yibA – Protein YibA, Escherichia coli

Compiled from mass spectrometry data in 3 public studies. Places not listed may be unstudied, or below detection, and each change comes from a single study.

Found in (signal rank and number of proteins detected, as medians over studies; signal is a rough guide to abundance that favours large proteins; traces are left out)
- cultured cells (Escherichia coli with Escherichia virus T7); no. 1600 of 2700 (1 study)

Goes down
- tolC ybjP double deletion vs wild type, stationary phase — Escherichia coli BW25113 cells grown in Mueller Hinton broth, stationary phase — 2.2x (n=3)

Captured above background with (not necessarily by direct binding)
- Resc4 pull-down vs column without bait — soluble lysate of Escherichia coli on Ni-NTA columns — quantified only in Resc4 bait (n=2)